## 18S rRNA (guanine-N(7))-methyltransferase (Bud23), Mus musculus

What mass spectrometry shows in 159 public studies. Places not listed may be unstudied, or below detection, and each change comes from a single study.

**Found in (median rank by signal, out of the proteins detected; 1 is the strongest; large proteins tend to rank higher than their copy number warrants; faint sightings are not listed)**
* activated CD4+ T cells: no. 1400 of 4600 (2 studies, 1300 to 1400)
* activated B cells: no. 1800 of 7800 (2 studies, 1600 to 2100)
* cancer-associated fibroblasts: no. 1900 of 5500 (1 study)
* neural stem cells: no. 2100 of 6000 (2 studies, 1600 to 2600)
* blood progenitor cells: no. 2500 of 8300 (1 study)
* BMA3.1A7 cells: no. 2000 of 5500 (1 study)
* lung adenocarcinoma cells: no. 2100 of 5500 (1 study)
* CGR8 cells: no. 2300 of 6000 (1 study)
* intestinal organoids: no. 2000 of 4600 (1 study)
* BV-2 cells: no. 2400 of 6200 (3 studies, 1200 to 2600)
* CD8+ T cells: no. 2500 of 6700 (11 studies, middle half 2300 to 2900)
* hematopoietic progenitor cells: no. 2500 of 6600 (1 study)
* blastocyst: no. 2000 of 4400 (3 studies, 1900 to 2700)
* pre-B cells: no. 1800 of 3100 (1 study)
* retinal progenitor cells: no. 2200 of 4700 (1 study)
* microglia: no. 2600 of 6700 (4 studies, 1700 to 3800)
* calvaria: no. 2100 of 4600 (1 study)
* muscle stem cells: no. 2700 of 6900 (1 study)
* neuroblastoma tumor: no. 2900 of 8200 (2 studies, 2700 to 3200)
* immortalized bone marrow-derived macrophages: no. 2300 of 5100 (3 studies, 1600 to 2900)
* cytotoxic T cells: no. 2700 of 6600 (5 studies, 2400 to 3900)
* spleen: no. 2900 of 7800 (6 studies, 2200 to 4900)
* bone marrow inflammatory monocytes: no. 2700 of 6700 (1 study)
* T-cell blasts: no. 2200 of 4100 (1 study)
* pelvis: no. 2600 of 6100 (1 study)
* Pfa1 cells: no. 2100 of 4100 (1 study)
* spleen B cells: no. 2600 of 5900 (2 studies, 2100 to 3100)
* somites: no. 3000 of 7500 (1 study)
* colon: no. 3400 of 9400 (2 studies, 3200 to 3500)
* induced regulatory T cells: no. 2100 of 3800 (1 study)
* femur: no. 2700 of 6200 (1 study)
* marginal zone B cells: no. 2400 of 4900 (1 study)
* immortalized macrophages: no. 2500 of 4900 (1 study)
* splenic marginal zone B cells: no. 2500 of 4900 (1 study)
* preCFU-E bone marrow progenitors: no. 2300 of 4400 (1 study)
* naive CD4+ T cells: no. 2300 of 4200 (2 studies, 1700 to 2900)
* B cells: no. 2800 of 6000 (1 study)
* anterior presomitic mesoderm: no. 3100 of 7500 (1 study)
* naive CD8+ T cells: no. 2500 of 4700 (2 studies, 1900 to 3000)
* J774A.1 cells: no. 2800 of 5900 (1 study)
* retina: no. 2800 of 6100 (2 studies, 1700 to 3900)
* embryonic stem cells: no. 2700 of 5300 (17 studies, middle half 2200 to 3000)
* CD4+ T cells: no. 3100 of 7100 (5 studies, 2300 to 3800)
* spinal cord stem cell cultures: no. 3300 of 7700 (1 study)
* Ba/F3 cells: no. 2600 of 4900 (3 studies, 1800 to 3400)
* peritoneal macrophages: no. 3100 of 6800 (1 study)
* thymus: no. 3400 of 7800 (3 studies, 2300 to 4300)
* posterior presomitic mesoderm: no. 3300 of 7400 (1 study)
* bone marrow pro/pre-B cells: no. 2500 of 4200 (1 study)
* RAW264.7 cells: no. 2900 of 5300 (3 studies, 2100 to 3400)
* small cell lung cancer cells: no. 3000 of 5700 (1 study)
* embryo: no. 3000 of 5700 (1 study)
* natural killer cells: no. 2700 of 4600 (1 study)
* Hoxb8 progenitor cells: no. 2800 of 4800 (1 study)
* lung tumor: no. 2700 of 4400 (1 study)
* forearm bone: no. 3300 of 6400 (1 study)
* IMG microglial cells: no. 3700 of 7700 (2 studies, 3400 to 3900)
* AML cells: no. 3100 of 5600 (1 study)
* primary myoblasts: no. 3200 of 6000 (1 study)
* B16-F10 cells: no. 3600 of 7400 (1 study)
* head: no. 3200 of 5800 (1 study)
* T cells: no. 3500 of 6800 (2 studies, 3400 to 3600)
* spinal cord macrophages: no. 4000 of 8400 (1 study)
* embryonic fibroblasts: no. 3500 of 6500 (13 studies, middle half 2600 to 3900)
* cultured microglia: no. 3700 of 7000 (1 study)
* gastruloids: no. 2900 of 4400 (1 study)
* GT1-7 cells: no. 2900 of 4200 (1 study)
* embryonic cerebral cortex: no. 3300 of 5300 (1 study)
* MEF cells: no. 3200 of 5100 (1 study)
* glomerulus: no. 4000 of 7400 (2 studies, 2600 to 5400)
* mIMCD-3 cells: no. 3200 of 4700 (1 study)
* NIH-3T3 cells: no. 3900 of 6800 (2 studies, 3600 to 4100)
* liver: no. 3900 of 6500 (5 studies, 3000 to 5400)
* colon epithelial cells: no. 3800 of 6200 (2 studies, 2300 to 5400)
* spermatogonia: no. 4200 of 7300 (1 study)
* MutuDC cells: no. 3900 of 6400 (1 study)
* LM3 cells: no. 3800 of 5800 (1 study)
* Th2 cells: no. 4300 of 7200 (2 studies, 3800 to 4800)
* pluripotent stem cells: no. 4200 of 7000 (1 study)
* pancreas: no. 4400 of 7400 (2 studies, 4300 to 4600)
* spermatocytes: no. 4400 of 7000 (1 study)
* brain endothelial cells: no. 4500 of 7200 (1 study)
* Hepa 1-6 cells: no. 4700 of 7800 (1 study)
* fibroblasts: no. 4800 of 7900 (1 study)
* lymph node T cells: no. 4700 of 7000 (1 study)
* hepatoma cells: no. 5300 of 8600 (1 study)
* bone marrow-derived macrophages: no. 4800 of 7100 (2 studies, 4200 to 5400)
* primary neurons: no. 5900 of 9200 (1 study)
* kidney glomerulus: no. 6000 of 8800 (1 study)

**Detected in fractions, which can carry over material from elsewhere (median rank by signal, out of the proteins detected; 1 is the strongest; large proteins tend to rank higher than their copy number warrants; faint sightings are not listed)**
* embryonic stem cells, chromatin: no. 960 of 7900 (1 study)
* RAW264.7 cells, phagosomes: no. 770 of 2800 (1 study)
* bone marrow, cytoplasm: no. 1800 of 7300 (1 study)
* embryonic stem cells, nucleus: no. 1900 of 6700 (1 study)

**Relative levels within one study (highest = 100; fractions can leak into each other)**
* blastocyst 100, morula 58, 8-cell embryo 45
* microglia 100, BV-2 cells 65, cultured microglia 19

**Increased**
* LPS + IL-4 stimulation vs naive [primary B cells from mouse lymph nodes, activated in culture]: 1.8× (n=3)
* blastocyst vs full-grown oocyte [blastocysts from C57BL/6J female x PWK/PhJ male mice, cultured in vitro from 8-cell embryos vs full-grown oocytes of C57BL/6J female mice]: quantified only in Blastocyst (n=2)
* CD3/CD28 activation for 48 h vs non-stimulated, empty vector [primary CD4+ T cells from mice transduced with an empty vector]: 1.7× (n=4)
* 72 h of epiblast-like cell induction vs untreated [mouse embryonic stem cells (E14TG2a) differentiated towards epiblast-like cells]: 1.6× (n=4)
* serum/LIF steady state vs 2iL ground state [mouse E14Tg2a embryonic stem cells]: 1.7× (n=3)
* wild-type Citrobacter rodentium infection vs uninfected [intestinal epithelial cells isolated from the colon of mice]: 1.4× (n=2)
* ethanol vs untreated, in wild-type cells [mouse kidney medullary (KM) cells]: quantified only in WT EtOH (n=3)
* IgE and IL-33 vs untreated [cultured primary mouse mast cells]: 1.5× (n=4)
* IL-4 and IL-33 vs untreated [cultured primary mouse mast cells]: 1.8× (n=4)

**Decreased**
* anti-CD40 + IL-4 (40 h) vs naive [B cells purified from lymph nodes of adult C57BL/6 mice]: 1.7× (n=3)
* anti-IgM (40 h) vs naive [B cells purified from lymph nodes of adult C57BL/6 mice]: 1.5× (n=3)
* anti-IgM + anti-CD40 (40 h) vs naive [B cells purified from lymph nodes of adult C57BL/6 mice]: 1.6× (n=3)
* anti-IgM + anti-CD40 + IL-4 (40 h) vs naive [B cells purified from lymph nodes of adult C57BL/6 mice]: 1.5× (n=3)
* anti-IgM + IL-4 (40 h) vs naive [B cells purified from lymph nodes of adult C57BL/6 mice]: 1.8× (n=3)
* mTOR inhibitor (5 days) vs normal E4.5 [single pre-implantation mouse embryos]: 2.7× (n=4)
* CYLD-deficient vs wild-type, day 4 of reprogramming [mouse embryonic fibroblasts and early iPSC colonies during reprogramming with Yamanaka factors]: 1.5× (n=3)
* Clpp knockout vs control, both with non-targeting siRNA [immortalized mouse embryonic fibroblasts]: quantified only in control (n=3)
* Clpp knockout plus Lonp1 knockdown vs control [immortalized mouse embryonic fibroblasts]: quantified only in control (n=3)
* Elp3 knockout vs control, both with 50 nM rapamycin [mouse EPP2 pancreatic cancer cells with doxycycline-induced Cas9]: 1.5× (n=5)
* 50 nM rapamycin (40 h) vs DMSO in Elp3 knockout cells [mouse EPP2 pancreatic cancer cells with doxycycline-induced Cas9]: 1.6× (n=5)
* day 4 neutrophils vs day 0 progenitors, control cells [neutrophils differentiated from mouse Hoxb8 cells for 4 days vs mouse Hoxb8 cell-derived progenitors, before differentiation]: quantified only in d0 control (n=3)
* differentiated enterocyte-like state (Wnt inhibition with IWP-2) vs crypt-like state (Wnt stimulation with CHIR99021) [mini-gut organoids grown from mouse Lgr5+ intestinal stem cells in Matrigel]: 1.7× (n=3)
* differentiated (Wnt inhibition, IWP-2) vs crypt-like (Wnt stimulation, CHIR99021) [mini-gut organoids grown in Matrigel from mouse Lgr5+ intestinal stem cells]: 1.7× (n=3)
* 4 weeks vs 1 week of age [kidney of C57BL/6J mice]: 1.8× (n=10)
* Slc33a1 knockout with empty vector vs Slc33a1 cDNA add-back [Slc33a1 knockout KPK mouse lung cancer cells]: 1.4× (n=3)
* poly(I:C) (10 µg/ml, 24 h) vs untrained [macrophages differentiated in culture from mouse Hoxb8 progenitors with M-CSF]: quantified only in untrained (n=4)
* CpG vs mock [MutuDC dendritic cell line from mouse]: 1.6× (n=3)
* IFN-γ activation vs resting [phagosomes isolated from RAW264.7 mouse macrophages]: 4.2× (n=3)
* hypoxia vs normoxia, wild type [murine T cells]: 1.6× (n=4)

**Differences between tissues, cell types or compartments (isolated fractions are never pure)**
* Lgr5-high cells vs Lgr5-low cells [Mus musculus]: 2.6× higher (n=12)
* preCFU-E vs preMegE, both wild type [Mus musculus]: 1.7× higher (n=3)
* TIS vs parental cell lysate [Mus musculus T-cell blasts]: quantified only in CD4 T cells (n=3)
* TIS vs parental cell lysate [Mus musculus T-cell blasts]: quantified only in CD8 T cells (n=3)
* exosomes vs parental cell lysate [Mus musculus T-cell blasts]: 5.8× lower (n=3)
* thymus vs spleen [Mus musculus]: 1.8× higher (n=3)

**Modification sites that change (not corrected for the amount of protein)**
* S219 phosphorylation (Q9CY21): cisplatin (5 µM, 4 h) vs untreated [mouse embryonic stem cells grown in SILAC medium]: 2.3× higher (n=6)
* S219 phosphorylation (Q9CY21): etoposide (0.5 µM, 4 h) vs untreated [mouse embryonic stem cells grown in SILAC medium]: 10× higher (n=2)